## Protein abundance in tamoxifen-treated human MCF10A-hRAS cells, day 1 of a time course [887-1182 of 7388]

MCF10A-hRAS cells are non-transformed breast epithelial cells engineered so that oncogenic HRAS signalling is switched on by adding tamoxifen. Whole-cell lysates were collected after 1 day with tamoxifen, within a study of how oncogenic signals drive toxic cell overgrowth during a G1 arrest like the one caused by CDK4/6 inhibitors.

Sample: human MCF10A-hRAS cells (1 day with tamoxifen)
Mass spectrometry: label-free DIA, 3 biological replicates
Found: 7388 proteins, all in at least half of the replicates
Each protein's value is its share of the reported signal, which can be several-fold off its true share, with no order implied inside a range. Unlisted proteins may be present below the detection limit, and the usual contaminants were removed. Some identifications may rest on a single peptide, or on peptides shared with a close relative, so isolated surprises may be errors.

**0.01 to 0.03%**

| symbol | description |
| --- | --- |
| A0A096LPI6 | Utp12 domain-containing protein |
| ABCD3 | ATP-binding cassette sub-family D member 3 |
| ABCF1 | ATP-binding cassette sub-family F member 1 |
| ABCF2 | ATP-binding cassette sub-family F member 2 |
| ACADM | Medium-chain specific acyl-CoA dehydrogenase, mitochondrial |
| ACTN2 | Alpha-actinin-2 |
| ACY1 | Aminoacylase-1 |
| ADAR | Double-stranded RNA-specific adenosine deaminase |
| ADH5 | Alcohol dehydrogenase class-3 |
| ADSS2 | Adenylosuccinate synthetase isozyme 2 |
| AFDN | Afadin |
| AFG3L2 | Mitochondrial inner membrane m-AAA protease component AFG3L2 |
| AIMP2 | Aminoacyl tRNA synthase complex-interacting multifunctional protein 2 |
| ALDH1A3 | Retinaldehyde dehydrogenase 3 |
| ALDH9A1 | 4-trimethylaminobutyraldehyde dehydrogenase |
| ALYREF | THO complex subunit 4 |
| ANXA7 | Annexin A7 |
| AP1G1 | AP-1 complex subunit gamma-1 |
| AP1M2 | AP-1 complex subunit mu-2 |
| AP2A1 | AP-2 complex subunit alpha-1 |
| AP2M1 | AP-2 complex subunit mu |
| AP3D1 | AP-3 complex subunit delta-1 |
| ARHGAP1 | Rho GTPase-activating protein 1 |
| ARHGEF1 | Rho guanine nucleotide exchange factor 1 |
| ARL6IP5 | PRA1 family protein 3 |
| ARPC5 | Actin-related protein 2/3 complex subunit 5 |
| ASCC3 | Activating signal cointegrator 1 complex subunit 3 |
| ASNS | Asparagine synthetase [glutamine-hydrolyzing] |
| ATP2B1 | Plasma membrane calcium-transporting ATPase 1 |
| ATP5F1D | ATP synthase F(1) complex subunit delta, mitochondrial |
| ATP5MF-PTCD1 | ATP5MF-PTCD1 readthrough |
| ATP5PF | ATP synthase peripheral stalk subunit F6, mitochondrial |
| ATP6V1E1 | V-type proton ATPase subunit E 1 |
| BAZ1A | Bromodomain adjacent to zinc finger domain protein 1A |
| BCCIP | BRCA2 and CDKN1A-interacting protein |
| BOP1 | Ribosome biogenesis protein BOP1 |
| CAB39 | Calcium-binding protein 39 |
| CAP2 | Adenylyl cyclase-associated protein 2 |
| CARS1 | Cysteine--tRNA ligase, cytoplasmic |
| CAT | Catalase |
| CD109 | CD109 antigen |
| CD44 | CD44 antigen |
| CEBPZ | CCAAT/enhancer-binding protein zeta |
| CLPX | ATP-dependent clpX-like chaperone, mitochondrial |
| CLTB | Clathrin light chain B |
| CNOT1 | CCR4-NOT transcription complex subunit 1 |
| COLGALT1 | Procollagen galactosyltransferase 1 |
| COPE | Coatomer subunit epsilon |
| COPS2 | COP9 signalosome complex subunit 2 |
| CORO1B | Coronin-1B |
| CORO1C | Coronin-1C |
| COX6C | Cytochrome c oxidase subunit 6C |
| CPNE1 | Copine-1 |
| CPT1A | Carnitine O-palmitoyltransferase 1, liver isoform |
| CSNK1A1 | Casein kinase I isoform alpha |
| CTNNBL1 | Beta-catenin-like protein 1 |
| CTSB | Cathepsin B |
| CYFIP1 | Cytoplasmic FMR1-interacting protein 1 |
| CYP51A1 | Lanosterol 14-alpha demethylase |
| DARS2 | Aspartate--tRNA ligase, mitochondrial |
| DCTPP1 | dCTP pyrophosphatase 1 |
| DDX18 | ATP-dependent RNA helicase DDX18 |
| DDX19A | ATP-dependent RNA helicase DDX19A |
| DDX27 | Probable ATP-dependent RNA helicase DDX27 |
| DDX42 | ATP-dependent RNA helicase DDX42 |
| DDX50 | ATP-dependent RNA helicase DDX50 |
| DEK | Protein DEK |
| DNAJA2 | DnaJ homolog subfamily A member 2 |
| DNAJB1 | DnaJ homolog subfamily B member 1 |
| DNAJC3 | DnaJ homolog subfamily C member 3 |
| DNAJC7 | DnaJ homolog subfamily C member 7 |
| DOCK5 | Dedicator of cytokinesis protein 5 |
| DPYSL3 | Dihydropyrimidinase-related protein 3 |
| DSG3 | Desmoglein-3 |
| EDC4 | Enhancer of mRNA-decapping protein 4 |
| EEA1 | Early endosome antigen 1 |
| EFHD2 | EF-hand domain-containing protein D2 |
| EHD2 | EH domain-containing protein 2 |
| EIF3J | Eukaryotic translation initiation factor 3 subunit J |
| EIF3K | Eukaryotic translation initiation factor 3 subunit K |
| EIF3M | Eukaryotic translation initiation factor 3 subunit M |
| EIF4B | Eukaryotic translation initiation factor 4B |
| EIF5 | Eukaryotic translation initiation factor 5 |
| ELOB | Elongin-B |
| ELOC | Elongin-C |
| EMC1 | ER membrane protein complex subunit 1 |
| ERH | Enhancer of rudimentary homolog |
| ERO1A | ERO1-like protein alpha |
| ESYT2 | Extended synaptotagmin-2 |
| EVPL | Envoplakin |
| FAF2 | FAS-associated factor 2 |
| FAM120A | Constitutive coactivator of PPAR-gamma-like protein 1 |
| FERMT1 | Fermitin family homolog 1 |
| FERMT2 | Fermitin family homolog 2 |
| FKBP3 | Peptidyl-prolyl cis-trans isomerase FKBP3 |
| FLRT3 | Leucine-rich repeat transmembrane protein FLRT3 |
| FTSJ3 | pre-rRNA 2'-O-ribose RNA methyltransferase FTSJ3 |
| FUBP3 | Far upstream element-binding protein 3 |
| FXR1 | RNA-binding protein FXR1 |
| G3BP2 | Ras GTPase-activating protein-binding protein 2 |
| GBE1 | 1,4-alpha-glucan-branching enzyme |
| GEMIN5 | Gem-associated protein 5 |
| GFM1 | Elongation factor G, mitochondrial |
| GIPC1 | PDZ domain-containing protein GIPC1 |
| GNL3 | Guanine nucleotide-binding protein-like 3 |
| GOLGA2 | Golgin subfamily A member 2 |
| GPRC5A | Retinoic acid-induced protein 3 |
| GRSF1 | G-rich sequence factor 1 |
| GSPT2 | Eukaryotic peptide chain release factor GTP-binding subunit ERF3B |
| GSR | Glutathione reductase, mitochondrial |
| GTF3C1 | General transcription factor 3C polypeptide 1 |
| H3-7 | Histone H3-7 |
| HADH | Hydroxyacyl-coenzyme A dehydrogenase, mitochondrial |
| HEATR1 | HEAT repeat-containing protein 1 |
| HERC4 | Probable E3 ubiquitin-protein ligase HERC4 |
| HK2 | Hexokinase-2 |
| HM13 | Signal peptide peptidase |
| HMGB3 | High mobility group protein B3 |
| HMOX2 | Heme oxygenase 2 |
| HNRNPA0 | Heterogeneous nuclear ribonucleoprotein A0 |
| HNRNPH3 | Heterogeneous nuclear ribonucleoprotein H3 |
| HNRNPUL1 | Heterogeneous nuclear ribonucleoprotein U-like protein 1 |
| HNRNPUL2 | Heterogeneous nuclear ribonucleoprotein U-like protein 2 |
| HPCAL1 | Hippocalcin-like protein 1 |
| HPRT1 | Hypoxanthine-guanine phosphoribosyltransferase |
| HSP90AB2P | Putative heat shock protein HSP 90-beta 2 |
| HSPA1L | Heat shock 70 kDa protein 1-like |
| IDH2 | Isocitrate dehydrogenase [NADP], mitochondrial |
| IL18 | Interleukin-18 |
| ITGA5 | Integrin alpha-5 |
| ITGB6 | Integrin beta-6 |
| KDM2A | Lysine-specific demethylase 2A |
| KHDRBS1 | KH domain-containing, RNA-binding, signal transduction-associated protein 1 |
| LAD1 | Ladinin-1 |
| LBR | Delta(14)-sterol reductase LBR |
| LMAN1 | Protein ERGIC-53 |
| LSS | Lanosterol synthase |
| LUZP1 | Leucine zipper protein 1 |
| LYPLA1 | Acyl-protein thioesterase 1 |
| MAL2 | Protein MAL2 |
| MAP2K1 | Dual specificity mitogen-activated protein kinase kinase 1 |
| MAP2K2 | Dual specificity mitogen-activated protein kinase kinase 2 |
| MAP4K4 | Mitogen-activated protein kinase kinase kinase kinase 4 |
| MAPK1 | Mitogen-activated protein kinase 1 |
| MAT2B | Methionine adenosyltransferase 2 subunit beta |
| MAVS | Mitochondrial antiviral-signaling protein |
| MCCC2 | Methylcrotonoyl-CoA carboxylase beta chain, mitochondrial |
| MCM4 | DNA replication licensing factor MCM4 |
| MCM5 | DNA replication licensing factor MCM5 |
| MCM7 | DNA replication licensing factor MCM7 |
| ME1 | NADP-dependent malic enzyme |
| ME2 | NAD-dependent malic enzyme, mitochondrial |
| MGST1 | Microsomal glutathione S-transferase 1 |
| MOGS | Mannosyl-oligosaccharide glucosidase |
| MRE11 | Double-strand break repair protein MRE11 |
| MRPS22 | Small ribosomal subunit protein mS22 |
| MRTO4 | mRNA turnover protein 4 homolog |
| MTA2 | Metastasis-associated protein MTA2 |
| MTDH | Protein LYRIC |
| MYH11 | Myosin-11 |
| MYO18A | Unconventional myosin-XVIIIa |
| MYO1D | Unconventional myosin-Id |
| NANS | N-acetylneuraminate-9-phosphate synthase |
| NASP | Nuclear autoantigenic sperm protein |
| NCLN | BOS complex subunit NCLN |
| NDUFS2 | NADH dehydrogenase [ubiquinone] iron-sulfur protein 2, mitochondrial |
| NDUFS3 | NADH dehydrogenase [ubiquinone] iron-sulfur protein 3, mitochondrial |
| NDUFV2 | NADH dehydrogenase [ubiquinone] flavoprotein 2, mitochondrial |
| NENF | Neudesin |
| NME4 | Nucleoside diphosphate kinase, mitochondrial |
| NNT | NAD(P) transhydrogenase, mitochondrial |
| NQO1 | NAD(P)H dehydrogenase [quinone] 1 |
| NSF | Vesicle-fusing ATPase |
| NUDCD1 | NudC domain-containing protein 1 |
| NUDT21 | Cleavage and polyadenylation specificity factor subunit 5 |
| NUP205 | Nuclear pore complex protein Nup205 |
| NUP214 | Nuclear pore complex protein Nup214 |
| NUTF2 | Nuclear transport factor 2 |
| OPA1 | Dynamin-like GTPase OPA1, mitochondrial |
| OTUB1 | Ubiquitin thioesterase OTUB1 |
| OXA1L | Mitochondrial inner membrane protein OXA1L |
| P4HA1 | Prolyl 4-hydroxylase subunit alpha-1 |
| PAFAH1B1 | Platelet-activating factor acetylhydrolase IB subunit beta |
| PAFAH1B3 | Platelet-activating factor acetylhydrolase IB subunit alpha1 |
| PCMT1 | Protein-L-isoaspartate(D-aspartate) O-methyltransferase |
| PDHA1 | Pyruvate dehydrogenase E1 component subunit alpha, somatic form, mitochondrial |
| PDS5A | Sister chromatid cohesion protein PDS5 homolog A |
| PES1 | Pescadillo homolog |
| PFDN1 | Prefoldin subunit 1 |
| PFKL | ATP-dependent 6-phosphofructokinase, liver type |
| PGAM5 | Serine/threonine-protein phosphatase PGAM5, mitochondrial |
| PGM2 | Phosphopentomutase |
| PI4KA | Phosphatidylinositol 4-kinase alpha |
| PITPNB | Phosphatidylinositol transfer protein beta isoform |
| PLOD1 | Procollagen-lysine,2-oxoglutarate 5-dioxygenase 1 |
| PMPCA | Mitochondrial-processing peptidase subunit alpha |
| PON2 | Paraoxonase 2, isoform CRA_a |
| POP1 | Ribonucleases P/MRP protein subunit POP1 |
| PPIF | Peptidyl-prolyl cis-trans isomerase F, mitochondrial |
| PRKAR2A | cAMP-dependent protein kinase type II-alpha regulatory subunit |
| PSAT1 | Phosphoserine aminotransferase |
| PSMB4 | Proteasome subunit beta type-4 |
| PSMB6 | Proteasome subunit beta type-6 |
| PSMB7 | Proteasome subunit beta type-7 |
| PSMD4 | 26S proteasome non-ATPase regulatory subunit 4 |
| PSMD5 | 26S proteasome non-ATPase regulatory subunit 5 |
| PSMF1 | Proteasome inhibitor PI31 subunit |
| PSPC1 | Paraspeckle component 1 |
| PTPN1 | Tyrosine-protein phosphatase non-receptor type 1 |
| PTPN11 | Tyrosine-protein phosphatase non-receptor type 11 |
| RAB10 | Ras-related protein Rab-10 |
| RAB18 | Ras-related protein Rab-18 |
| RAD50 | DNA repair protein RAD50 |
| RALY | RNA-binding protein Raly |
| RAP1B | Ras-related protein Rap-1b |
| RAP1GDS1 | Rap1 GTPase-GDP dissociation stimulator 1 |
| RB1 | Retinoblastoma-associated protein |
| RBM14 | RNA-binding protein 14 |
| RBM39 | RNA-binding protein 39 |
| RCC2 | Protein RCC2 |
| RECQL | ATP-dependent DNA helicase Q1 |
| RHOA | Transforming protein RhoA |
| RO60 | RNA-binding protein RO60 |
| RPL29 | Large ribosomal subunit protein eL29 |
| RPL30 | Large ribosomal subunit protein eL30 |
| RPL39/RPL39P5 | Large ribosomal subunit protein eL39 |
| RPS29 | Small ribosomal subunit protein uS14 |
| RPS6KA1 | Ribosomal protein S6 kinase alpha-1 |
| RRP12 | RRP12-like protein |
| RSU1 | Ras suppressor protein 1 |
| RUFY1 | RUN and FYVE domain-containing protein 1 |
| S100A4 | Protein S100-A4 |
| SACM1L | Phosphatidylinositol-3-phosphatase SAC1 |
| SAE1 | SUMO-activating enzyme subunit 1 |
| SARG | Specifically androgen-regulated gene protein |
| SBDS | Ribosome maturation protein SBDS |
| SCP2 | Sterol carrier protein 2 |
| SEC13 | Protein SEC13 homolog |
| SEC23B | Protein transport protein Sec23B |
| SEC24C | Protein transport protein Sec24C |
| SEPTIN11 | Septin-11 |
| SEPTIN7 | Septin-7 |
| SF1 | Splicing factor 1 |
| SF3A3 | Splicing factor 3A subunit 3 |
| SH3GL1 | Endophilin-A2 |
| SLC25A11 | Mitochondrial 2-oxoglutarate/malate carrier protein |
| SLC2A1 | Solute carrier family 2, facilitated glucose transporter member 1 |
| SLC4A1AP | Kanadaptin |
| SLIRP | SRA stem-loop-interacting RNA-binding protein, mitochondrial |
| SLK | STE20-like serine/threonine-protein kinase |
| SMC2 | Structural maintenance of chromosomes protein 2 |
| SNRPA1 | U2 small nuclear ribonucleoprotein A' |
| SNRPD1 | Small nuclear ribonucleoprotein Sm D1 |
| SNRPE | Small nuclear ribonucleoprotein E |
| SNRPGP15/SNRPG | Putative small nuclear ribonucleoprotein G-like protein 15 |
| SREK1 | Splicing regulatory glutamine/lysine-rich protein 1 |
| SRI | Sorcin |
| SRP14 | Signal recognition particle 14 kDa protein |
| SRSF2 | Serine/arginine-rich splicing factor 2 |
| SRSF4 | Serine/arginine-rich splicing factor 4 |
| SSR1 | Translocon-associated protein subunit alpha |
| SSR4 | Translocon-associated protein subunit delta |
| STAT1 | Signal transducer and activator of transcription 1-alpha/beta |
| STK10 | Serine/threonine-protein kinase 10 |
| STT3A | Dolichyl-diphosphooligosaccharide--protein glycosyltransferase subunit STT3A |
| SUCLG1 | Succinate--CoA ligase [ADP/GDP-forming] subunit alpha, mitochondrial |
| SUGT1 | Protein SGT1 homolog |
| TADA2B | Transcriptional adapter 2-beta |
| TAF15 | TATA-binding protein-associated factor 2N |
| TMED9 | Transmembrane emp24 domain-containing protein 9 |
| TMEM33 | Transmembrane protein 33 |
| TMEM43 | Transmembrane protein 43 |
| TMPO | Lamina-associated polypeptide 2, isoforms beta/gamma |
| TOMM22 | Mitochondrial import receptor subunit TOM22 homolog |
| TOMM34 | Mitochondrial import receptor subunit TOM34 |
| TOMM70 | Mitochondrial import receptor subunit TOM70 |
| TOP2B | DNA topoisomerase 2-beta |
| TPD52 | Tumor protein D52 |
| TPP2 | Tripeptidyl-peptidase 2 |
| TRIM4 | E3 ubiquitin-protein ligase TRIM4 |
| TTLL12 | Tubulin--tyrosine ligase-like protein 12 |
| TXNL1 | Thioredoxin-like protein 1 |
| UBA2 | SUMO-activating enzyme subunit 2 |
| UBE2K | Ubiquitin-conjugating enzyme E2 K |
| UCHL3 | Ubiquitin carboxyl-terminal hydrolase isozyme L3 |
| UGGT1 | UDP-glucose:glycoprotein glucosyltransferase 1 |
| UMPS | Uridine 5'-monophosphate synthase |
| UNC45A | Protein unc-45 homolog A |
| USP10 | Ubiquitin carboxyl-terminal hydrolase 10 |
| USP7 | Ubiquitin carboxyl-terminal hydrolase 7 |
| USP9X | Ubiquitin carboxyl-terminal hydrolase 9X |
| VPS29 | Vacuolar protein sorting-associated protein 29 |
| WARS1 | Tryptophan--tRNA ligase, cytoplasmic |
| XPO5 | Exportin-5 |
| YWHAH | 14-3-3 protein eta |
| ZNF598 | E3 ubiquitin-protein ligase ZNF598 |